EIF4G2, eukaryotic translation initiation factor 4 gamma, 2, Equus caballus

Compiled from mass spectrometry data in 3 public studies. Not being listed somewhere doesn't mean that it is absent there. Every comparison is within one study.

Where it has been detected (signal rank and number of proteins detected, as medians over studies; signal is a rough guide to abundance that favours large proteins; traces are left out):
- myofibroblasts; no. 420 of 3200 (1 study)
- left ventricle; no. 1000 of 4500 (1 study)
- right ventricle; no. 1200 of 4600 (1 study)
- left atrium; no. 1200 of 4500 (1 study)
- right atrium; no. 1200 of 4800 (1 study)
- superficial digital flexor tendon; no. 3100 of 4600 (1 study)